## LOC100801376, Ubiquinone biosynthesis protein, Glycine max

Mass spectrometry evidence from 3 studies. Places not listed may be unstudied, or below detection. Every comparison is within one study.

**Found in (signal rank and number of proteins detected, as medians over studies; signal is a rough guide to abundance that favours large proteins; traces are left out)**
- radicle [no. 1400 of 3100 (1 study)]
- root [no. 2000 of 5500 (1 study)]
- alternative protein food [no. 2300 of 4300 (1 study)]